KIF5B (Kinesin-like protein), Cavia porcellus

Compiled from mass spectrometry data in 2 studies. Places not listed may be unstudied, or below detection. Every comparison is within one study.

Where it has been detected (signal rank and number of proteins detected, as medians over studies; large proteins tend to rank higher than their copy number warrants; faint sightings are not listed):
- retina  no. 110 of 6600 (1 study)
- choroid  no. 150 of 6700 (1 study)
- sclera  no. 200 of 6100 (1 study)
- cochlea  no. 460 of 1300 (1 study)